# Arabidopsis thaliana PRMT6 Probable protein arginine N-methyltransferase 6 [Q08A71]

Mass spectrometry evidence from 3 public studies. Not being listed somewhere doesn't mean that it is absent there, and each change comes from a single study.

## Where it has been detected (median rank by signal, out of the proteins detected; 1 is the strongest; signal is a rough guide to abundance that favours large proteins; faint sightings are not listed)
* seedling: no. 3700 of 5800 (1 study)
* whole plant: no. 7100 of 10000 (1 study)

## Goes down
* proUBQ10::sfGFP-MfnG (OMY-producing) vs wild type [roots of 14-day-old Arabidopsis thaliana seedlings grown on MS Gelzan plates]: 6.1x (n=3)